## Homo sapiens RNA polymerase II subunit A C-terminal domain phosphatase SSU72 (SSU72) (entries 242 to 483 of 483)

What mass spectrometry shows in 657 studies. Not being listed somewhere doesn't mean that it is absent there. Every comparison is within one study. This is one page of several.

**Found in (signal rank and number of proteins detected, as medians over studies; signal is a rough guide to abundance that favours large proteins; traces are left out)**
  Capan-2 cells: rank 2700 of 4900 (1 study)
  Huh7 cells: rank 3400 of 7500 (8 studies, middle half 2600 to 3700)
  HT-1080 cells: rank 3200 of 6600 (4 studies, 2100 to 4600)
  endothelial colony forming cells: rank 3600 of 8300 (1 study)
  MEL202 R625G-DEG cells: rank 3500 of 7900 (1 study)
  skin: rank 2800 of 5100 (2 studies, 2300 to 3300)
  CCRF-CEM cells: rank 2400 of 3600 (1 study)
  HUVEC: rank 3200 of 6500 (5 studies, 2600 to 4900)
  Huh7 cells (Homo sapiens with SARS coronavirus): rank 3200 of 6500 (1 study)
  QBI-293 cells: rank 3300 of 7000 (1 study)
  choroid plexus organoids: rank 3100 of 6300 (1 study)
  A549 cells (Homo sapiens with Influenza B virus): rank 2900 of 5300 (1 study)
  iPSC-derived microglia: rank 3300 of 6700 (2 studies, 3000 to 3500)
  bronchial epithelial cells: rank 2900 of 5500 (1 study)
  MelJuSo cells: rank 2800 of 5000 (2 studies, 2100 to 3500)
  SW620 cells: rank 3300 of 6800 (3 studies, 3000 to 4000)
  urothelial tumor cells: rank 2400 of 3700 (1 study)
  OVCAR-8 cells: rank 3200 of 6300 (2 studies, 2500 to 3900)
  Caco-2 cells: rank 2900 of 5200 (5 studies, 1600 to 3600)
  giant cell tumor of bone cells: rank 3400 of 7000 (1 study)
  endometrium: rank 2500 of 4000 (1 study)
  peripheral blood mononuclear cells: rank 3200 of 6100 (4 studies, 2400 to 3900)
  granulosa cells: rank 3100 of 5700 (1 study)
  N/TERT keratinocytes: rank 2800 of 4700 (1 study)
  DAOY cells: rank 3100 of 5900 (2 studies, 2800 to 3400)
  NCI-H1568 cells: rank 3400 of 7200 (1 study)
  neutrophils: rank 2900 of 5000 (1 study)
  U2OS cells: rank 3500 of 7400 (9 studies, middle half 2900 to 3900)
  CD34+ bone marrow cells: rank 2600 of 4100 (1 study)
  glioma stem cells: rank 3800 of 8500 (2 studies, 3600 to 4000)
  RKO cells: rank 3500 of 7100 (4 studies, 3100 to 4100)
  Caco-2 cells (Homo sapiens with Severe acute respiratory syndrome coronavirus 2): rank 2900 of 5100 (4 studies, 1800 to 3100)
  A431/CCKBR cells: rank 2400 of 3500 (1 study)
  BT-549 cells: rank 3200 of 5900 (4 studies, 1700 to 4600)
  1BR3-hTERT cells: rank 3500 of 7400 (1 study)
  iPSC-derived dopaminergic neurons: rank 3900 of 8800 (1 study)
  colorectal cancer organoids: rank 3300 of 6300 (2 studies, 3000 to 3600)
  T24 cells: rank 3100 of 5700 (3 studies, 420 to 3200)
  MCF10A cells: rank 3500 of 7200 (5 studies, 2200 to 4100)
  kidney tubular epithelial cells: rank 4000 of 9200 (1 study)
  peripheral blood leukemia cells: rank 3100 of 5600 (3 studies, 3000 to 3500)
  GSC456 glioblastoma stem cells: rank 3500 of 7000 (1 study)
  astrocytes: rank 3100 of 5600 (1 study)
  HT-29 cells: rank 3800 of 8300 (4 studies, 2700 to 4000)
  lentoid bodies: rank 3900 of 8700 (1 study)
  KMS-34 cells: rank 2900 of 4700 (1 study)
  PSN1 cells: rank 4000 of 8900 (1 study)
  OCI-AML2 cells: rank 3300 of 6100 (1 study)
  ME-1 cells: rank 3200 of 5800 (1 study)
  LM3 cells: rank 3100 of 5300 (1 study)
  umbilical vein endothelial cells: rank 3300 of 6200 (2 studies, 2500 to 4200)
  HCT-15 cells: rank 3300 of 5900 (2 studies, 2400 to 4100)
  breast: rank 3700 of 7300 (1 study)
  HPAF-II cells: rank 3000 of 4900 (1 study)
  skull bone marrow: rank 2800 of 4300 (1 study)
  2-cell embryo: rank 3400 of 6100 (1 study)
  trophoblast stem cells: rank 3100 of 5200 (2 studies, 2900 to 3300)
  DLD-1 cells: rank 4100 of 8900 (3 studies, 2700 to 4300)
  HEK293A cells: rank 2800 of 4400 (1 study)
  CaOV3 cells: rank 3100 of 5000 (1 study)
  cardiac organoids: rank 3100 of 5200 (2 studies, 2600 to 3700)
  A549 cells (Homo sapiens with Human adenovirus C serotype 5): rank 3200 of 5600 (1 study)
  bronchial epithelial cells (Homo sapiens with Severe acute respiratory syndrome coronavirus 2): rank 3200 of 5400 (1 study)
  lung adenocarcinoma cells: rank 3600 of 7100 (2 studies, 3200 to 4100)
  bone marrow mesenchymal stem cells: rank 3600 of 7100 (1 study)
  HPNE cells: rank 3000 of 4900 (1 study)
  tonsil: rank 3100 of 5000 (1 study)
  143B cells: rank 2900 of 4500 (1 study)
  HBEC3-KT cells: rank 3000 of 4600 (1 study)
  iPSC-derived astrocytes (Homo sapiens with JC polyomavirus): rank 3800 of 7600 (1 study)
  iPSC-derived cardiac cells: rank 3600 of 6800 (1 study)
  CD4+ CAR-T cells: rank 3100 of 5100 (1 study)
  NCI-H1975 cells: rank 3900 of 7900 (1 study)
  HaCaT cells (Homo sapiens with Human alphaherpesvirus 1): rank 3300 of 5800 (1 study)
  SK-N-SH cells (Homo sapiens with Severe acute respiratory syndrome coronavirus 2): rank 3000 of 4600 (1 study)
  pluripotent stem cell-derived neurons: rank 2800 of 4100 (1 study)
  cancer-associated fibroblasts: rank 3500 of 6400 (1 study)
  jejunal enterocytes: rank 3400 of 6200 (1 study)
  peripheral blood leukocytes: rank 2800 of 4100 (1 study)
  cultured cancer cells: rank 4000 of 8300 (1 study)
  CD8+ CAR-T cells: rank 3500 of 6400 (1 study)
  breast tumor: rank 3300 of 5700 (2 studies, 2600 to 4100)
  TEX cells: rank 3600 of 6800 (1 study)
  embryonic stem cells: rank 3800 of 7200 (5 studies, 1800 to 5200)
  AGS cells: rank 3200 of 5300 (3 studies, 2500 to 3500)
  BT-20 cells: rank 3400 of 6000 (2 studies, 1900 to 5000)
  iPSC-derived retinal pigment epithelium: rank 3900 of 7600 (1 study)
  Huh7 cells (Homo sapiens with MERS coronavirus): rank 3700 of 6900 (1 study)
  AML blasts: rank 3200 of 5000 (1 study)
  HSMM-C3 cells: rank 2900 of 4100 (1 study)
  acute myeloid leukemia cells: rank 2900 of 4300 (1 study)
  LNCaP AI cells: rank 3700 of 6700 (1 study)
  SKOV3-IP1 cells: rank 3500 of 6300 (1 study)
  renal proximal tubular epithelial cells (Homo sapiens with BK polyomavirus): rank 3600 of 6400 (1 study)
  KBM-7 cells: rank 3900 of 7500 (1 study)
  intestinal epithelial cell monolayers: rank 3300 of 5500 (1 study)
  SCC13 cells: rank 3000 of 4400 (1 study)
  LM2 cells: rank 3900 of 7400 (1 study)
  DU145 cells: rank 3600 of 6200 (2 studies, 2900 to 4200)
  osteoblasts: rank 3800 of 7100 (1 study)
  pericytes (Homo sapiens with Severe acute respiratory syndrome coronavirus 2): rank 3700 of 6500 (1 study)
  DKFZ-BT40 cells: rank 3400 of 5600 (1 study)
  peripheral blood AML blasts: rank 3400 of 5500 (1 study)
  GAMG cells: rank 3800 of 7000 (2 studies, 3600 to 4000)
  jejunal mucosa: rank 3700 of 6400 (1 study)
  CD4+CCR6+ T cells: rank 3200 of 5000 (1 study)
  Ishikawa cells: rank 3800 of 6800 (1 study)
  stem cell-derived islets: rank 3200 of 4700 (1 study)
  VCaP cells: rank 3700 of 6300 (2 studies, 3300 to 4100)
  liver metastasis: rank 3900 of 7000 (1 study)
  AsPC-1 cells: rank 3400 of 5300 (2 studies, 2700 to 4200)
  ovarian clear cell carcinoma cells: rank 3700 of 6100 (1 study)
  induced neurons: rank 4100 of 7600 (3 studies, 3000 to 4300)
  NCI-H292 cells: rank 3600 of 6000 (1 study)
  MDA-MB-468 cells: rank 3900 of 6700 (3 studies, 2700 to 4000)
  JeKo-1 cells: rank 3500 of 5500 (1 study)
  exocrine pancreas: rank 3900 of 6700 (1 study)
  pancreatic islets: rank 3900 of 6900 (1 study)
  cortical organoids: rank 3300 of 4900 (1 study)
  pericytes (Homo sapiens with Human immunodeficiency virus 1 with Severe acute respiratory syndrome coronavirus 2): rank 3800 of 6500 (1 study)
  placenta barrier model: rank 4000 of 7000 (1 study)
  renal proximal tubular epithelial cells: rank 3800 of 6400 (1 study)
  bone marrow mesenchymal stromal cells: rank 3600 of 5800 (1 study)
  GP2d cells: rank 3900 of 6700 (1 study)
  OE33 cells: rank 3500 of 5500 (1 study)
  liver: rank 4000 of 7000 (3 studies, 1800 to 4900)
  iPSC-derived neuronal cells: rank 4200 of 7600 (1 study)
  A549 cells (Homo sapiens with Simian adenovirus Y25 with Severe acute respiratory syndrome coronavirus 2): rank 3800 of 6400 (1 study)
  stem cell-derived cerebral organoids: rank 3600 of 5600 (1 study)
  MOLT-4 cells: rank 3600 of 5600 (2 studies, 3100 to 4000)
  iPSC-derived neurons: rank 3900 of 6800 (6 studies, 1800 to 4700)
  gastric cancer cell lines: rank 4200 of 7500 (1 study)
  K029A cells: rank 3900 of 6600 (1 study)
  NCI-H929 cells: rank 4500 of 8500 (1 study)
  H4 cells: rank 3500 of 5100 (1 study)
  bronchial epithelial cells (Homo sapiens with Severe acute respiratory syndrome-related coronavirus): rank 3600 of 5400 (1 study)
  exocrine pancreas parenchyma: rank 3800 of 5900 (1 study)
  dermal microvascular endothelial cells: rank 4000 of 6700 (2 studies, 3600 to 4500)
  COR-L24 cells: rank 4600 of 8500 (1 study)
  DKFZ-BT66 cells: rank 3800 of 5700 (1 study)
  left ventricle: rank 4100 of 6700 (2 studies, 3800 to 4300)
  liver sinusoidal endothelial cells: rank 4100 of 6800 (1 study)
  monocyte-derived macrophages: rank 3800 of 5800 (3 studies, 3100 to 4000)
  KYSE-270 cells: rank 4500 of 8300 (1 study)
  induced hepatocytes: rank 3800 of 5900 (1 study)
  iPSC-derived neural cells: rank 4600 of 8300 (1 study)
  JJN-3 cells: rank 4600 of 8400 (1 study)
  A673 cells: rank 3900 of 5900 (2 studies, 3500 to 4300)
  SU.86.86 cells: rank 4500 of 7900 (1 study)
  enteroids: rank 4000 of 6300 (1 study)
  pancreatic tumor: rank 4600 of 8200 (2 studies, 4000 to 5200)
  iPSC-derived astrocytes: rank 4200 of 6900 (2 studies)
  LS1034 cells: rank 4500 of 7900 (1 study)
  MRC-5 cells (Homo sapiens with Simian adenovirus Y25 with Severe acute respiratory syndrome coronavirus 2): rank 3900 of 5900 (1 study)
  VL-17A cells: rank 4000 of 6100 (1 study)
  MRC-5 cells: rank 4000 of 5900 (1 study)
  MCF7 and T47D cells: rank 4400 of 7400 (1 study)
  colon: rank 4000 of 5800 (2 studies, 3300 to 4600)
  HFFF-TERT fibroblasts (Homo sapiens with Human betaherpesvirus 5): rank 4400 of 7000 (2 studies, 3500 to 5200)
  KCNR cells: rank 4900 of 8700 (1 study)
  pericytes: rank 4200 of 6500 (1 study)
  urothelial cells (Homo sapiens with BK polyomavirus): rank 4500 of 7500 (1 study)
  differentiated neural progenitor cells: rank 4000 of 5900 (1 study)
  ovarian tumor: rank 4800 of 8100 (2 studies, 3600 to 5900)
  fibroblasts (Homo sapiens with Human betaherpesvirus 5): rank 4400 of 6900 (1 study)
  articular chondrocytes: rank 4600 of 7200 (1 study)
  TT cells: rank 4800 of 8100 (1 study)
  synovial fibroblasts: rank 4200 of 6000 (1 study)
  urothelial cells: rank 4700 of 7500 (1 study)
  embryoid bodies: rank 4700 of 7200 (1 study)
  lung: rank 5500 of 9800 (2 studies, 5200 to 5700)
  MAST109 cells: rank 5200 of 8700 (1 study)
  SW1463 cells: rank 5200 of 8600 (1 study)
  Mast97 cells: rank 5300 of 8700 (1 study)
  SEM cells: rank 5300 of 8100 (1 study)
  WM239A cells: rank 5000 of 7200 (1 study)
  colon organoids: rank 5200 of 7500 (1 study)
  hippocampal graft (Homo sapiens with Mus musculus): rank 5300 of 7600 (1 study)
  ARPE-19 cells: rank 5600 of 8300 (1 study)
  foreskin fibroblasts: rank 5900 of 9000 (1 study)
  prefrontal cortex: rank 6000 of 8500 (1 study)
  colorectal tumor: rank 6900 of 10000 (1 study)

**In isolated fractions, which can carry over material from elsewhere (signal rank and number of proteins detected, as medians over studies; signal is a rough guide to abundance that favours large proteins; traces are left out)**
  HEK293F cells, nucleus: rank 1100 of 5100 (1 study)
  IMR-90 cells, insoluble fraction: rank 1500 of 7300 (1 study)
  naive pluripotent stem cells, chromatin: rank 1500 of 5600 (1 study)
  HEK293F cells, cytoplasm: rank 1500 of 5700 (1 study)
  IMR-90 cells, soluble fraction: rank 2000 of 7100 (1 study)

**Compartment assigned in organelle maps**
  cytosol: U2OS cells, Flp-In 293 cells, SGBS adipocytes, SGBS preadipocytes, CFBE41o- cells, A549 cells

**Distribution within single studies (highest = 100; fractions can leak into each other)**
  Kasumi-1 cells 100, UT-7 cells 97, OCI-AML3 cells 94, U-937 cells 90, down to OCI-AML2 cells 44
  G-361 cells 100, SK-MEL-3 cells 91, RPMI-7951 cells 78, A375 cells 77, down to SK-MEL-1 cells 40
  NCI-H2030 cells 100, SK-MEL-2 cells 94, K562 cells 83, Jurkat cells 77, down to NCI-H1975 cells 45
  SW1990 cells 100, MIA PaCa-2 cells 73, AsPC-1 cells 53, Panc 10.05 cells 42, down to PANC-1 cells 24
  NBL-S cells 100, SH-SY5Y cells 89, NLF cells 46

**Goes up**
  thalidomide-degrader-resistant vs parental, in human A1847 ovarian cancer cells: 2x (n=4)
  SARS-CoV-2 infection vs mock, in primary human brain astrocytes cultured from healthy cortical tissue: 1.3x (n=3)
  HIV-1 and SARS-CoV-2 co-infection vs mock, in primary human brain astrocytes cultured from healthy cortical tissue: 1.5x (n=3)
  triple-negative breast tumor vs matched adjacent non-tumor tissue, in surgically resected breast tissue from patients with triple-negative breast cancer: 1.6x (n=9)
  BT-549 triple-negative breast cancer cells vs non-tumorigenic MCF-10A cells, in human BT-549 breast cancer cells vs human MCF-10A breast epithelial cells: 2x (n=9)
  heat shock vs control, in crude chromatin fraction of human HEK293 cells: 4.9x (n=3)
  heat shock followed by recovery vs control, in crude chromatin fraction of human HEK293 cells: 3.9x (n=3)
  day 8 vs day 0 of neuronal differentiation, in H9 human embryonic stem cells differentiating into induced neurons by NGN2 induction: 1.3x (n=2)
  iPSC 201B7 vs parental dermal fibroblasts, in human induced pluripotent stem cells 201B7 vs human dermal fibroblasts HDF1388 in culture: 2.2x (n=3)
  JC polyomavirus infection (day 28) vs mock infection, in small extracellular vesicles from the supernatant of human iPSC-derived astrocytes: quantified only in JCPyV D28 (n=4)
  hepatocellular carcinoma tumor vs adjacent non-tumor tissue, in liver tissue from patients with hepatocellular carcinoma: 1.7x (n=124)
  lung tumor vs normal tumor-adjacent tissue, in lung tissue of non-small cell lung cancer patients: 1.5x (n=25)
  MDA-MB-231 triple-negative breast cancer cells vs non-tumorigenic MCF-10A cells, in human MDA-MB-231 breast cancer cells vs human MCF-10A breast epithelial cells: 1.8x (n=9)
  100 nM crenolanib vs DMSO control, in human MOLM-14 acute myeloid leukemia cells: 1.3x (n=3)

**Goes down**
  6 Gy irradiation (48 h) vs untreated, in PBRM1 knockout cells, in human 1BR3-hTERT immortalized fibroblasts: 1.5x (n=2)
  SARS-CoV infection vs mock, both vehicle-treated, in primary normal human bronchial epithelial cells (NHBE) grown in culture: 1.6x (n=6)
  cortical organoids (IDMA medium) vs undifferentiated iPSCs, in 10-week cortical organoids differentiated from human induced pluripotent stem cells vs human induced pluripotent stem cells (UCLiOO017-A-1 line): 2.1x (n=3)
  cortical organoids (BrainPhys medium) vs undifferentiated iPSCs, in 10-week cortical organoids differentiated from human induced pluripotent stem cells vs human induced pluripotent stem cells (UCLiOO017-A-1 line): 2.6x (n=3)
  day 11 vs day 7 of culture, in human hematopoietic stem cells cultured ex vivo: 7.2x (n=4)
  day 12 of hepatogenic differentiation vs day 0 undifferentiated, in human induced pluripotent stem cells undergoing hepatogenic differentiation: 1.6x (n=4)
  vaccinia virus 18 h vs 18 h mock, in human HFFF-TERT fibroblasts: 1.4x (n=3)
  Torin2 (24 h) vs DMSO, in human HMC3 microglial cells: 1.9x (n=3)
  miR-940 overexpression vs control pre-miR transfection, in human HT-1080 fibrosarcoma cells: 1.7x (n=4)
  day 7 vs day 0 of differentiation, in human imBMEP-A immortalized bone marrow erythroid progenitor cells: 2.2x (n=8)
  induced hepatocytes vs iPSCs, both control, in induced hepatocytes differentiated from human iPSCs in culture vs human induced pluripotent stem cells: 1.6x (n=5)
  Ngn2-induced neurons (18 days) vs hiPSCs, in human hiPSC-derived Ngn2-induced neurons vs human hiPSCs: 1.6x (n=2)
  9 days of differentiation vs undifferentiated iPSCs, in human iPSC-derived NGN2-induced glial-free excitatory neurons (igNeurons) differentiated from iPSCs: 1.8x (n=3)
  day 40 neurons vs undifferentiated iPSCs, in human iPSC-derived NGN2-induced glial-free excitatory neurons (igNeurons) differentiated from iPSCs: 3.2x (n=3)
  day 5 vs day 0 of doxycycline-induced NGN3 differentiation, in human NGN3-inducible iPSC-derived neurons (NGN3m line) differentiated in culture: 1.6x (n=3)
  day 13 of differentiation vs day 0 iPSCs, in human Ff-I01 iPSCs differentiated into hepatocyte-like cells in 2D culture: 1.5x (n=3)
  day 17 of differentiation vs day 0 iPSCs, in human Ff-I01 iPSCs differentiated into hepatocyte-like cells in 2D culture: 2x (n=2)
  day 21 of differentiation vs day 0 iPSCs, in human Ff-I01 iPSCs differentiated into hepatocyte-like cells in 2D culture: 1.9x (n=3)
  apical-out suspension culture vs Matrigel culture, both in differentiation medium for 6 days, in human jejunal enteroids derived from adult stem cells: 1.7x (n=4)
  heat shock (0 h recovery) vs mock shock, in NP-40-soluble proteins of human K562 cells: 1.5x (n=3)
  compound T (48 h) vs DMSO, in human LNCaP cells: 1.7x (n=3)
  palbociclib (7 days) vs DMSO, in serum-containing medium, in human MDA-MB-231 breast cancer cells: 2x (n=2)
  palbociclib (7 days) vs DMSO, serum-free medium for the last 24 h, in human MDA-MB-231 breast cancer cells: 1.6x (n=3)
  E14 (1 µM, 18 h) vs DMSO, in human MM.1S multiple myeloma cells: 1.6x (n=4)
  day 3 vs day 0 of neuronal induction, 2D culture, in human ReNcell neural stem cells differentiated into neurons: 1.4x (n=2)
  day 8 vs day 0 of neuronal induction, 2D culture, in human ReNcell neural stem cells differentiated into neurons: 1.5x (n=2)
  day 18 vs day 0 of neuronal induction, 2D culture, in human ReNcell neural stem cells differentiated into neurons: 1.7x (n=2)
  retinoic acid then retinoic acid plus TPA in 10% FBS for 6 days vs undifferentiated, in human SH-SY5Y neuroblastoma cells: 1.5x (n=3)

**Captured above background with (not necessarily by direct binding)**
  SRBD1-HA pull-down vs parental cells without HA tag, in anti-HA pull-downs from formaldehyde-crosslinked human HAP1 cells: quantified only in SRBD1-HA bait (n=4)
  K57A-Rlig1 pull-down vs bead control, menadione-treated cells, in pull-downs with recombinant K57A-Rlig1 from lysates of human HEK293 Rlig1-knockout cells vs pull-downs with beads alone from lysates of human HEK293 Rlig1-knockout cells: quantified only in K57A-Rlig1 (n=3)
  Flag-Tet2CD pull-down vs empty vector pull-down, in anti-FLAG pull-downs from human SW620 colon cancer cells: quantified only in SW620 Tet2CD (n=3, technical repeats)

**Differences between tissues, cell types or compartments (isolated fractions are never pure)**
  primary adipocytes vs stromal vascular fraction, in Homo sapiens: 6.7x higher (n=7)
  nuclear fraction vs cytoplasmic fraction, in Homo sapiens HEK293F cells: 1.7x higher (n=4)
  microsomes vs cell lysate, in human HEK293T cells expressing cleavable epitope-tagged REEP5: 1.7x lower (n=3)

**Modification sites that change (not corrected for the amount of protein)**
  K28 ubiquitination (GlyGly-Lys) (Q9NP77): SARS-CoV-2 infection (24 h) vs mock, in human A549-ACE2 cells: 2x lower (n=4)